**Xylem sap proteome of mock-inoculated susceptible tomato (cv. C32)**

Xylem sap was collected from four-week-old tomato plants of the Fusarium-susceptible cultivar C32, two weeks after their roots were dipped in water as a mock treatment. Sap was obtained by letting decapitated stems bleed for several hours, and each sample pooled sap from many plants. Xylem sap is the extracellular fluid in the water-conducting vessels, the main interface between the plant and vascular wilt fungi.

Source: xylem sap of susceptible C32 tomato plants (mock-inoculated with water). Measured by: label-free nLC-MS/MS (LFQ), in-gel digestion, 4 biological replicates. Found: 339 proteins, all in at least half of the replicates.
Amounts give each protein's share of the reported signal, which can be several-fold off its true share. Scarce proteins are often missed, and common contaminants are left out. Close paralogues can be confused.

| id | protein | share (%) | seen in |
| --- | --- | --- | --- |
| K4DGU7 | Uncharacterized protein | 8.1 | 4/4 |
| LOC101264237 | Peptidase A1 domain-containing protein | 7.1 | 4/4 |
| K4BVR0 | Uncharacterized protein | 6.8 | 4/4 |
| K4DBB0 | Uncharacterized protein | 5.2 | 4/4 |
| K4C131 | Uncharacterized protein | 4.9 | 4/4 |
| K4DG27 | Uncharacterized protein | 4.6 | 4/4 |
| K4BD63 | Uncharacterized protein | 4.3 | 4/4 |
| K4B033 | Uncharacterized protein | 4.1 | 4/4 |
| K4BVU1 | Uncharacterized protein | 3.3 | 4/4 |
| K4DCX7 | Uncharacterized protein | 2.9 | 4/4 |
| K4BVA5 | Uncharacterized protein | 2.7 | 4/4 |
| K4D338 | Uncharacterized protein | 2.5 | 4/4 |
| K4BUP8 | Uncharacterized protein | 2.3 | 4/4 |
| Q944F3 | Arabinosidase ARA-1 | 2.3 | 4/4 |
| K4C145 | Uncharacterized protein | 1.9 | 4/4 |
| K4B267 | Uncharacterized protein | 1.8 | 4/4 |
| TBG5 | Beta-galactosidase | 1.6 | 4/4 |
| K4CPE5 | Uncharacterized protein | 1.6 | 4/4 |
| K4BUV9 | Uncharacterized protein | 1.5 | 4/4 |
| K4CXC8 | Uncharacterized protein | 1.3 | 4/4 |
| K4D4J0 | Pectinesterase | 1.3 | 4/4 |
| K4CVF8 | Uncharacterized protein | 1.2 | 4/4 |
| EXLA1 | Expansin-like protein | 1.2 | 4/4 |
| K4BCJ4 | Peroxidase | 1.1 | 4/4 |
| K4B277 | Peroxidase | 0.96 | 4/4 |
| TAP1 | Suberization-associated anionic peroxidase 1 | 0.84 | 4/4 |
| K4D0Y5 | Uncharacterized protein | 0.82 | 4/4 |
| CYP-3 | Cysteine proteinase 3 | 0.72 | 4/4 |
| K4CEV0 | Uncharacterized protein | 0.64 | 4/4 |
| K4BU57 | Uncharacterized protein | 0.62 | 4/4 |
| K4AX61 | Uncharacterized protein | 0.57 | 4/4 |
| SlArf | SlArf protein ( Xyl3protein ) | 0.54 | 4/4 |
| K4C9K1 | Carboxypeptidase | 0.49 | 4/4 |
| K4CZD6 | Uncharacterized protein | 0.45 | 4/4 |
| K4CVC3 | Uncharacterized protein | 0.45 | 4/4 |
| K4BMB8 | Uncharacterized protein | 0.43 | 4/4 |
| SODCC.5/SODCC.1 | Superoxide dismutase [Cu-Zn] 2 | 0.41 | 4/4 |
| K4C1C0 | Peroxidase | 0.38 | 4/4 |
| K4CFF0 | Peroxidase | 0.36 | 4/4 |
| K4BG30 | Peroxidase | 0.35 | 4/4 |
| K4CAY2 | Uncharacterized protein | 0.33 | 4/4 |
| K4BVZ8 | Uncharacterized protein | 0.33 | 4/4 |
| K4BEV1 | Alpha-galactosidase | 0.32 | 4/4 |
| K4BDL3 | Peroxidase | 0.3 | 4/4 |
| K4DBU6 | Uncharacterized protein | 0.28 | 4/4 |
| K4AUE2 | Peroxidase | 0.28 | 4/4 |
| K4AXG2 | Uncharacterized protein | 0.28 | 4/4 |
| K4BTI7 | Uncharacterized protein | 0.27 | 4/4 |
| K4AZ93 | Uncharacterized protein | 0.26 | 4/4 |
| K4CBM5 | Uncharacterized protein | 0.25 | 4/4 |
| K4AX84 | Purple acid phosphatase | 0.25 | 4/4 |
| C14 | Low-temperature-induced cysteine proteinase | 0.25 | 4/4 |
| K4B6T2 | Peroxidase | 0.24 | 4/4 |
| K4C8U3 | Uncharacterized protein | 0.23 | 4/4 |
| K4BG34 | Uncharacterized protein | 0.23 | 4/4 |
| K4BII5 | Xyloglucan endotransglucosylase/hydrolase | 0.22 | 4/4 |
| K4B143 | Uncharacterized protein | 0.2 | 4/4 |
| K4BAL4 | Uncharacterized protein | 0.2 | 3/4 |
| K4BFF2 | Xyloglucan endotransglucosylase/hydrolase | 0.2 | 4/4 |
| K4CNY6 | Uncharacterized protein | 0.2 | 4/4 |
| K4AXP0 | Uncharacterized protein | 0.2 | 4/4 |
| K4BTH7 | Peroxidase | 0.2 | 4/4 |
| K4BCJ8 | Patatin | 0.19 | 4/4 |
| K4ASJ6 | Peroxidase | 0.19 | 3/4 |
| LOC100500729 | Alpha-mannosidase | 0.19 | 4/4 |
| K4CNR8 | Uncharacterized protein | 0.18 | 4/4 |
| K4D9N3 | Carboxypeptidase | 0.17 | 4/4 |
| K4ASJ7 | Peroxidase | 0.17 | 4/4 |
| K4CBF7 | Xyloglucan endotransglucosylase/hydrolase | 0.17 | 4/4 |
| K4B6X9 | Uncharacterized protein | 0.17 | 4/4 |
| K4CGU8 | Malate dehydrogenase | 0.17 | 4/4 |
| AFRR | Monodehydroascorbate reductase | 0.17 | 4/4 |
| K4CAY1 | Uncharacterized protein | 0.16 | 4/4 |
| LapN | Neutral leucine aminopeptidase, chloroplastic | 0.16 | 4/4 |
| K4CLQ7 | Uncharacterized protein | 0.16 | 4/4 |
| K4BXU9 | Purple acid phosphatase | 0.15 | 4/4 |
| K4CQF5 | Uncharacterized protein | 0.15 | 4/4 |
| K4CMF9 | Uncharacterized protein | 0.14 | 4/4 |
| CHI17 | Acidic 27 kDa endochitinase | 0.14 | 3/4 |
| K4BPB8 | Uncharacterized protein | 0.13 | 4/4 |
| K4CIQ4 | Uncharacterized protein | 0.13 | 4/4 |
| K4DI33 | Uncharacterized protein | 0.13 | 4/4 |
| K4BQ58 | Uncharacterized protein | 0.13 | 4/4 |
| K4CAA1 | Peroxidase | 0.13 | 4/4 |
| LOC100529103 | Beta-hexosaminidase | 0.12 | 4/4 |
| K4D691 | Uncharacterized protein | 0.12 | 4/4 |
| P69B | P69B protein | 0.12 | 4/4 |
| K4D2M7 | Uncharacterized protein | 0.11 | 4/4 |
| K4BDK1 | Uncharacterized protein | 0.11 | 4/4 |
| K4CUU2 | Uncharacterized protein | 0.11 | 4/4 |
| K4CXN7 | Uncharacterized protein | 0.11 | 4/4 |
| K4B3H0 | Uncharacterized protein | 0.1 | 4/4 |
| K4BY93 | Alpha-galactosidase | 0.1 | 4/4 |
| K4CQ91 | Uncharacterized protein | 0.1 | 3/4 |
| K4BVN4 | Uncharacterized protein | 0.096 | 4/4 |
| K4DCW2 | Uncharacterized protein | 0.093 | 4/4 |
| K4BZT8 | Uncharacterized protein | 0.091 | 4/4 |
| CHI3 | Acidic 26 kDa endochitinase | 0.09 | 4/4 |
| K4B7U9 | Uncharacterized protein | 0.088 | 4/4 |
| K4B1G8 | Uncharacterized protein | 0.087 | 4/4 |
| K4CFC3 | Uncharacterized protein | 0.082 | 4/4 |
| K4B0Q2 | Uncharacterized protein | 0.082 | 3/4 |
| K4D1N6 | Uncharacterized protein | 0.079 | 3/4 |
| K4B9T4 | Lactoylglutathione lyase | 0.079 | 4/4 |
| K4CI69 | Uncharacterized protein | 0.078 | 4/4 |
| K4BNM2 | Uncharacterized protein | 0.076 | 4/4 |
| K4DCS5 | Uncharacterized protein | 0.075 | 4/4 |
| K4B9P3 | Pectinesterase | 0.072 | 4/4 |
| FRK2 | Fructokinase-2 | 0.072 | 4/4 |
| K4CBN7 | Purple acid phosphatase | 0.071 | 4/4 |
| K4BAP4 | Uncharacterized protein | 0.071 | 4/4 |
| K4B553 | Ferredoxin--NADP reductase | 0.07 | 4/4 |
| K4BXC1 | Uncharacterized protein | 0.066 | 4/4 |
| K4B7U5 | Uncharacterized protein | 0.065 | 4/4 |
| K4C8U4 | Uncharacterized protein | 0.065 | 4/4 |
| K4CHZ2 | Uncharacterized protein | 0.065 | 3/4 |
| K4BE45 | Uncharacterized protein | 0.064 | 4/4 |
| K4DC68 | Purple acid phosphatase | 0.063 | 4/4 |
| K4CM66 | Uncharacterized protein | 0.061 | 4/4 |
| K4CX04 | Uncharacterized protein | 0.061 | 3/4 |
| K4CHJ1 | Uncharacterized protein | 0.061 | 4/4 |
| K4CA23 | Peroxidase | 0.061 | 4/4 |
| K4CHA5 | Uncharacterized protein | 0.061 | 4/4 |
| K4BUF6 | Uncharacterized protein | 0.06 | 4/4 |
| K4BIG5 | Uncharacterized protein | 0.057 | 4/4 |
| K4D1T4 | Uncharacterized protein | 0.056 | 4/4 |
| K4BBH7 | Uncharacterized protein | 0.055 | 4/4 |
| K4C5I8 | Peroxidase | 0.054 | 4/4 |
| K4B172 | Uncharacterized protein | 0.054 | 4/4 |
| K4CNZ0 | Uncharacterized protein | 0.052 | 4/4 |
| K4CQB8 | Uncharacterized protein | 0.049 | 4/4 |
| K4BYG6 | Glyceraldehyde-3-phosphate dehydrogenase | 0.047 | 4/4 |
| K4BFN4 | Uncharacterized protein | 0.047 | 4/4 |
| K4BKF6 | Aldose 1-epimerase | 0.047 | 4/4 |
| PGH1 | Enolase | 0.045 | 3/4 |
| K4BDC7 | Uncharacterized protein | 0.044 | 4/4 |
| K4BJT6 | Uncharacterized protein | 0.043 | 4/4 |
| K4BQ22 | Uncharacterized protein | 0.043 | 3/4 |
| K4CEY0 | Peroxidase | 0.042 | 4/4 |
| K4B835 | Uncharacterized protein | 0.041 | 3/4 |
| Q08307 | Polyphenol oxidase E, chloroplastic | 0.04 | 4/4 |
| K4B3X5 | Uncharacterized protein | 0.04 | 3/4 |
| K4DDL2 | Uncharacterized protein | 0.039 | 4/4 |
| K4CP59 | Uncharacterized protein | 0.039 | 4/4 |
| K4AYV3 | Uncharacterized protein | 0.037 | 4/4 |
| K4B8T1 | Uncharacterized protein | 0.036 | 4/4 |
| K4DHT7 | Carboxypeptidase | 0.036 | 3/4 |
| K4ATR4 | Carboxypeptidase | 0.036 | 4/4 |
| K4B1X7 | Uncharacterized protein | 0.035 | 4/4 |
| sbt3 | Subtilisin-like protease SBT3 | 0.034 | 4/4 |
| K4AY49 | Uncharacterized protein | 0.033 | 4/4 |
| K4DH18 | Uncharacterized protein | 0.033 | 4/4 |
| K4C726 | Uncharacterized protein | 0.033 | 4/4 |
| K4D9N7 | Uncharacterized protein | 0.032 | 3/4 |
| K4DBC4 | Aconitate hydratase | 0.032 | 4/4 |
| K4BPK4 | Uncharacterized protein | 0.031 | 4/4 |
| Rcr3 | Cysteine protease | 0.031 | 3/4 |
| K4D3L8 | Uncharacterized protein | 0.031 | 4/4 |
| K4CIG7 | Uncharacterized protein | 0.031 | 4/4 |
| K4DCX9 | Uncharacterized protein | 0.031 | 4/4 |
| K4D1H0 | Uncharacterized protein | 0.03 | 4/4 |
| K4BNU8 | Uncharacterized protein | 0.03 | 4/4 |
| K4C3A0 | Uncharacterized protein | 0.03 | 4/4 |
| K4BNM3 | Uncharacterized protein | 0.03 | 3/4 |
| K4BHW5 | Uncharacterized protein | 0.029 | 4/4 |
| K4C2E8 | Beta-hexosaminidase | 0.029 | 4/4 |
| SBPase | Chloroplast sedoheptulose-1,7-bisphosphatase | 0.028 | 4/4 |
| K4D9R9 | Uncharacterized protein | 0.027 | 4/4 |
| K4AXM7 | Uncharacterized protein | 0.027 | 4/4 |
| K4CW40 | Malate dehydrogenase | 0.027 | 3/4 |
| SODCP.2 | Superoxide dismutase [Cu-Zn], chloroplastic | 0.027 | 3/4 |
| K4C6L0 | Protein disulfide-isomerase | 0.026 | 4/4 |
| K4CEI4 | Pectinesterase | 0.025 | 3/4 |
| K4C1S1 | Laccase | 0.025 | 4/4 |
| TAP2 | Suberization-associated anionic peroxidase 2 | 0.025 | 3/4 |
| K4DAZ0 | Uncharacterized protein | 0.025 | 4/4 |
| K4C994 | Uncharacterized protein | 0.024 | 4/4 |
| K4DHE9 | Uncharacterized protein | 0.024 | 3/4 |
| K4B088 | Uncharacterized protein | 0.022 | 4/4 |
| K4B2Y3 | Uncharacterized protein | 0.022 | 4/4 |
| K4BKK1 | Uncharacterized protein | 0.022 | 4/4 |
| K4CH57 | Uncharacterized protein | 0.022 | 2/4 |
| K4AXP6 | Uncharacterized protein | 0.021 | 3/4 |
| K4D3V6 | Uncharacterized protein | 0.021 | 3/4 |
| K4B9B8 | Uncharacterized protein | 0.02 | 4/4 |
| K4DAZ7 | Uncharacterized protein | 0.02 | 4/4 |
| K4BP29 | Alpha-galactosidase | 0.02 | 4/4 |
| K4BUA4 | Uncharacterized protein | 0.019 | 4/4 |
| K4CAF9 | Carboxypeptidase | 0.018 | 4/4 |
| K4CA83 | Laccase | 0.018 | 3/4 |
| PR-5x | Osmotin-like protein PR-5x | 0.018 | 3/4 |
| K4ASJ5 | Peroxidase | 0.017 | 2/4 |
| K4BVG7 | Uncharacterized protein | 0.017 | 3/4 |
| K4BMW0 | Uncharacterized protein | 0.017 | 3/4 |
| K4B533 | Uncharacterized protein | 0.017 | 3/4 |
| K4CQE1 | Peroxidase | 0.017 | 4/4 |
| K4ASQ6 | Uncharacterized protein | 0.016 | 2/4 |
| K4DGL5 | Uncharacterized protein | 0.016 | 3/4 |
| K4B4Z2 | Uncharacterized protein | 0.016 | 4/4 |
| K4B1S4 | Uncharacterized protein | 0.016 | 3/4 |
| K4CAF8 | Carboxypeptidase | 0.015 | 3/4 |
| K4C0T5 | Peroxidase | 0.015 | 3/4 |
| K4BB24 | Uncharacterized protein | 0.015 | 3/4 |
| sbt4b | SBT4B protein | 0.015 | 3/4 |
| K4BCJ6 | Peroxidase | 0.015 | 3/4 |
| K4BHZ1 | Peroxidase | 0.014 | 4/4 |
| K4CVF0 | Uncharacterized protein | 0.014 | 4/4 |
| K4CAH4 | Uncharacterized protein | 0.014 | 4/4 |
| K4CR90 | Uncharacterized protein | 0.013 | 3/4 |
| K4BSP6 | Uncharacterized protein | 0.013 | 3/4 |
| K4BUT9 | Uncharacterized protein | 0.013 | 3/4 |
| K4D401 | Uncharacterized protein | 0.012 | 3/4 |
| K4ATJ4 | Peptidyl-prolyl cis-trans isomerase | 0.012 | 4/4 |
| K4DD79 | Uncharacterized protein | 0.012 | 4/4 |
| K4D8J7 | Uncharacterized protein | 0.012 | 4/4 |
| K4BSK4 | Uncharacterized protein | 0.012 | 4/4 |
| K4AXN9 | Uncharacterized protein | 0.011 | 3/4 |
| K4DC06 | Uncharacterized protein | 0.011 | 2/4 |
| K4B469 | Uncharacterized protein | 0.011 | 3/4 |
| K4BQE7 | Uncharacterized protein | 0.011 | 3/4 |
| CHI9 | Basic 30 kDa endochitinase | 0.011 | 2/4 |
| K4CVB2 | Pectinesterase | 0.01 | 3/4 |
| K4BEX6 | Uncharacterized protein | 0.01 | 3/4 |
| HXK4 | Phosphotransferase | 0.0099 | 3/4 |
| K4D804 | Uncharacterized protein | 0.0099 | 3/4 |
| K4C1Q9 | Peroxidase | 0.0098 | 4/4 |
| K4CLQ0 | Uncharacterized protein | 0.0096 | 3/4 |
| TD2 | Threonine dehydratase 2 biosynthetic, chloroplastic | 0.0093 | 4/4 |
| K4DBV2 | Uncharacterized protein | 0.0093 | 3/4 |
| K4BNA9 | Uncharacterized protein | 0.0089 | 4/4 |
| TCTP | Translationally-controlled tumor protein homolog | 0.0088 | 3/4 |
| K4CCH4 | Pectinesterase | 0.0086 | 3/4 |
| K4CN23 | Uncharacterized protein | 0.0086 | 4/4 |
| K4D601 | Uncharacterized protein | 0.0084 | 3/4 |
| K4CEP2 | Uncharacterized protein | 0.0083 | 4/4 |
| K4C947 | Uncharacterized protein | 0.0083 | 3/4 |
| K4BV28 | Uncharacterized protein | 0.008 | 4/4 |
| K4BHP0 | Pectinesterase | 0.0078 | 3/4 |
| PMEU1 | Pectinesterase/pectinesterase inhibitor U1 | 0.0075 | 3/4 |
| K4CYB7 | Uncharacterized protein | 0.0074 | 3/4 |
| PIP1 | Plasmamembrane intrinsic protein 13 | 0.0073 | 3/4 |
| K4B3M4 | Uncharacterized protein | 0.0072 | 4/4 |
| K4BJU1 | Uncharacterized protein | 0.0072 | 2/4 |
| K4CBF8 | Xyloglucan endotransglucosylase/hydrolase | 0.0069 | 3/4 |
| EO | 2-methylene-furan-3-one reductase | 0.0068 | 3/4 |
| K4C2F3 | Uncharacterized protein | 0.0067 | 3/4 |
| PSBP | Oxygen-evolving enhancer protein 2, chloroplastic | 0.0063 | 3/4 |
| K4CFP9 | Uncharacterized protein | 0.0059 | 2/4 |
| K4C5Y2 | Pectinesterase | 0.0059 | 2/4 |
| K4DHT1 | Dihydrolipoyl dehydrogenase | 0.0058 | 3/4 |
| LeGAD2 | Glutamate decarboxylase | 0.0058 | 3/4 |
| K4C2W9 | Uncharacterized protein | 0.0057 | 3/4 |
| K4DD05 | Uncharacterized protein | 0.0057 | 2/4 |
| K4BE37 | Uncharacterized protein | 0.0056 | 3/4 |
| K4CGA2 | Uncharacterized protein | 0.0056 | 3/4 |
| K4CPC2 | Uncharacterized protein | 0.0056 | 3/4 |
| K4D9N5 | Xyloglucan endotransglucosylase/hydrolase | 0.0055 | 3/4 |
| K4BX34 | Fructose-bisphosphate aldolase | 0.0055 | 3/4 |
| K4BF33 | Uncharacterized protein | 0.0054 | 2/4 |
| K4CAN0 | Uncharacterized protein | 0.0053 | 2/4 |
| K4B273 | Uncharacterized protein | 0.0051 | 2/4 |
| K4CRB9 | Uncharacterized protein | 0.0051 | 3/4 |
| K4B1G1 | Uncharacterized protein | 0.0051 | 2/4 |
| K4BKE1 | Uncharacterized protein | 0.0051 | 3/4 |
| K4BDZ3 | Uncharacterized protein | 0.0048 | 3/4 |
| TIV1 | Acid beta-fructofuranosidase | 0.0046 | 3/4 |
| K4BRG8 | Uncharacterized protein | 0.0045 | 3/4 |
| LAPA1 | Leucine aminopeptidase A1, chloroplastic | 0.0045 | 3/4 |
| K4B9T7 | Uncharacterized protein | 0.0045 | 3/4 |
| K4BKV8 | Uncharacterized protein | 0.0044 | 3/4 |
| K4CB67 | Carboxypeptidase | 0.0042 | 3/4 |
| K4D4G1 | Uncharacterized protein | 0.0042 | 3/4 |
| K4C1C9 | Uncharacterized protein | 0.0042 | 3/4 |
| K4CQV5 | Fructose-bisphosphate aldolase | 0.0038 | 3/4 |
| K4BV68 | Uncharacterized protein | 0.0038 | 3/4 |
| K4CWP2 | Beta-galactosidase | 0.0038 | 3/4 |
| K4D6Q4 | Beta-galactosidase | 0.0036 | 2/4 |
| K4DHM7 | Uncharacterized protein | 0.0036 | 4/4 |
| LOC101268410 | glucan endo-1,3-beta-D-glucosidase | 0.0035 | 3/4 |
| K4D3G7 | Pectinesterase | 0.0034 | 2/4 |
| Q01413 | Glucan endo-1,3-beta-glucosidase B | 0.0033 | 2/4 |
| K4CWL0 | Uncharacterized protein | 0.0032 | 3/4 |
| K4D358 | Uncharacterized protein | 0.0032 | 3/4 |
| K4BDB7 | Uncharacterized protein | 0.0032 | 3/4 |
| SP9D | Protein SELF PRUNING 9D | 0.003 | 3/4 |
| K4C7K1 | Uncharacterized protein | 0.003 | 3/4 |
| aoc | Allene oxide cyclase | 0.0029 | 2/4 |
| K4B7P1 | Uncharacterized protein | 0.0028 | 2/4 |
| K4CDN0 | Uncharacterized protein | 0.0027 | 3/4 |
| K4B0D3 | Uncharacterized protein | 0.0026 | 2/4 |
| K4C3U9 | Pectinesterase | 0.0025 | 2/4 |
| K4BSV7 | Uncharacterized protein | 0.0024 | 2/4 |
| K4BJT7 | Uncharacterized protein | 0.0024 | 2/4 |
| K4BN40 | Uncharacterized protein | 0.0024 | 3/4 |
| K4DA58 | Uncharacterized protein | 0.0022 | 2/4 |
| TPM-1 | Osmotin-like protein TPM-1 | 0.0022 | 2/4 |
| K4CZW8 | Uncharacterized protein | 0.0021 | 3/4 |
| K4BTY2 | Uncharacterized protein | 0.002 | 3/4 |
| K4BK30 | Uncharacterized protein | 0.002 | 3/4 |
| MDHAR | Monodehydroascorbate reductase | 0.0019 | 3/4 |
| K4BE44 | Uncharacterized protein | 0.0018 | 2/4 |
| K4CPT2 | Trehalase | 0.0017 | 2/4 |
| K4B6S9 | Uncharacterized protein | 0.0017 | 2/4 |
| K4C8D8 | Uncharacterized protein | 0.0016 | 2/4 |
| K4B989 | Uncharacterized protein | 0.0016 | 2/4 |
| K4C9N8 | Uncharacterized protein | 0.0016 | 2/4 |
| K4AY54 | Uncharacterized protein | 0.0014 | 2/4 |
| K4C7I2 | Uncharacterized protein | 0.0014 | 2/4 |
| K4CS23 | Uncharacterized protein | 0.0014 | 2/4 |
| K4CGD2 | Xyloglucan endotransglucosylase/hydrolase | 0.0014 | 2/4 |
| CHI14 | Basic endochitinase | 0.0014 | 2/4 |
| rbcL | Ribulose bisphosphate carboxylase large chain | 0.0013 | 2/4 |
| K4CFC2 | Uncharacterized protein | 0.0013 | 3/4 |
| K4BBN2 | Uncharacterized protein | 0.0013 | 2/4 |
| K4B6V2 | Uncharacterized protein | 0.0013 | 3/4 |
| K4CPX5 | Uncharacterized protein | 0.0012 | 3/4 |
| K4B215 | Uncharacterized protein | 0.0012 | 2/4 |
| K4D3L0 | Peroxidase | 0.0012 | 2/4 |
| P47921 | Nucleoside diphosphate kinase | 0.0011 | 2/4 |
| K4B2Z5 | Uncharacterized protein | 0.0011 | 2/4 |
| K4CF87 | Uncharacterized protein | 0.0011 | 2/4 |
| SlpCLV1 | Non-specific serine/threonine protein kinase | 0.0011 | 3/4 |
| K4DAM1 | Uncharacterized protein | 0.001 | 3/4 |
| K4B2J4 | Uncharacterized protein | 0.00093 | 2/4 |
| K4BKV5 | Uncharacterized protein | 0.00088 | 2/4 |
| K4CPW5 | Endoglucanase | 0.00086 | 2/4 |
| K4AYF1 | Uncharacterized protein | 0.00072 | 2/4 |
| K4BP39 | Uncharacterized protein | 0.00057 | 2/4 |
| K4CIH3 | Patatin | 0.00057 | 2/4 |
| K4B3H8 | Uncharacterized protein | 0.00056 | 2/4 |
| K4CUL6 | Uncharacterized protein | 0.00056 | 2/4 |
| K4B6F4 | Uncharacterized protein | 0.00055 | 2/4 |
| SAHH | Adenosylhomocysteinase | 0.00047 | 2/4 |
| K4B399 | Uncharacterized protein | 0.00039 | 2/4 |
| K4AXW4 | Uncharacterized protein | 0.00037 | 2/4 |
| Q42882 | Glucose-1-phosphate adenylyltransferase small subunit, chloroplastic | 0.00027 | 2/4 |
| K4B9M8 | Uncharacterized protein | 0.00027 | 2/4 |
| K4CQ08 | Uncharacterized protein | 0.00017 | 2/4 |
| LOC100191128 | Beta-glucosidase 08 | 0.00014 | 2/4 |

The most abundant proteins are mostly uncharacterized proteins, together with an aspartic protease, cell-wall-modifying enzymes (arabinosidase, beta-galactosidase, pectinesterase, an expansin-like protein) and several class III peroxidases, as expected for apoplastic fluid.